# Hepatitis A virus cellular receptor 2 (HAVCR2) in Homo sapiens [Q8TDQ0]

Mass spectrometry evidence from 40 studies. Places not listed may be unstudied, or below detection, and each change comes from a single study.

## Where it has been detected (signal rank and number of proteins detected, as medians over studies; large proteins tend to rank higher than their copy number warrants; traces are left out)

urine | #140 of 810 (14 studies, middle half 89 to 160)
skull bone marrow | #580 of 4300 (1 study)
cerebrospinal fluid | #600 of 1200 (7 studies, 380 to 750)
pelvis bone marrow | #1400 of 5500 (1 study)
vertebra bone marrow | #1500 of 5400 (1 study)
microglia | #2700 of 7200 (1 study)
THP-1 macrophages | #2700 of 6300 (2 studies, 1800 to 3600)
monocyte-derived macrophages | #2900 of 5800 (5 studies, 2200 to 3700)
breast | #3300 of 5900 (1 study)
mature monocyte-derived dendritic cells (Homo sapiens with human herpesvirus 1) | #2600 of 3800 (1 study)
CD8+ CAR-T cells | #4400 of 6400 (1 study)

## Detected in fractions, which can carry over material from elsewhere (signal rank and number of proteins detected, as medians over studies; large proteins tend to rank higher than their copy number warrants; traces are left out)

RPMI 8226 cells, cell surface | #740 of 2900 (2 studies, 710 to 780)

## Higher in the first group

albumin-depleted amniotic fluid from pregnant women | about 31-33 weeks vs about 20 weeks of gestation | 1.4x (n=7)

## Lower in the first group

human iPSC-derived macrophages (KOLF2 line) differentiated in culture | LPS (6 h) vs unstimulated | 2.8x (n=3)
human iPSC-derived macrophages (KOLF2 line) differentiated in culture | LPS (24 h) vs unstimulated | 3.3x (n=3)
IL-2 expanded human MAIT cells isolated from blood and cultured | stimulation (anti-CD3/CD28, IL-12, IL-18, 18 h) vs IL-2 only | 1.8x (n=4)
in vitro polarized macrophages derived from blood monocytes of healthy donors | M1 polarization (LPS + IFN-gamma) vs M2 polarization (IL-4 + IL-13) | 2.2x (n=3)
in vitro differentiated human SGBS adipocytes | 10 µM TBBPA vs DMSO (8 days) | 3.3x (n=4)
in vitro differentiated human SGBS adipocytes | 10 µM TCBPA vs DMSO (8 days) | 2.5x (n=4)
in vitro differentiated human SGBS adipocytes | 10 µM TCBPS vs DMSO (8 days) | 1.6x (n=4)
PMA-differentiated human THP-1 macrophages | MVA infection (4 h) vs mock-infected (4 h) | 2.9x (n=2)
PMA-differentiated human THP-1 macrophages | MVA infection (12 h) vs mock-infected (12 h) | 5.8x (n=2)
PMA-differentiated human THP-1 macrophages | MVA infection with cytosine arabinoside (12 h) vs mock-infected (12 h) | 5.7x (n=2)
PMA-differentiated human THP-1 macrophages | heat-inactivated MVA (12 h) vs mock-infected (12 h) | 2.6x (n=2)
urine of adult people | CKD stage 3 vs healthy controls | 4.4x (n=6)
urine of adult people | CKD stage 5 vs healthy controls | 38x (n=6)
urine of adult people | CKD stage 5 vs CKD stage 1 | 12x (n=9)

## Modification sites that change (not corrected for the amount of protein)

S238 phosphorylation (Q8TDQ0): human skin-derived mast cells cultured from skin | SCF (30 min) vs untreated | 1.8x higher (n=3)
S238 phosphorylation (Q8TDQ0): human skin-derived mast cells cultured from foreskin tissue | SCF (30 min) vs untreated | 1.8x higher (n=3)